Title: Mitochondrial ribosomal protein L42, isoform A (mRpL42) in Drosophila melanogaster [Q7K0A0]

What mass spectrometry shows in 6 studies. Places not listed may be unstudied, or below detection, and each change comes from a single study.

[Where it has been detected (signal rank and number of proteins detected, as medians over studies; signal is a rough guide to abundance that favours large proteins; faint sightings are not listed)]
- flight muscle; no. 910 of 2200 (1 study)
- testis; no. 2400 of 5700 (1 study)
- whole body; no. 2400 of 4900 (2 studies, 2100 to 2700)

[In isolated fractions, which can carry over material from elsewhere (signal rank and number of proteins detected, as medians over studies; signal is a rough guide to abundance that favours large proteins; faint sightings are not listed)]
- L2-4 cells, membranes; no. 700 of 3900 (1 study)
- L2-4 cells, final pellet; no. 680 of 3300 (1 study)

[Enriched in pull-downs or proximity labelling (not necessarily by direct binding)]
- oligo-dT polyA+ RNA pull-downs from Drosophila S2 cells | UV crosslinked vs non-crosslinked | quantified only in UV (n=3)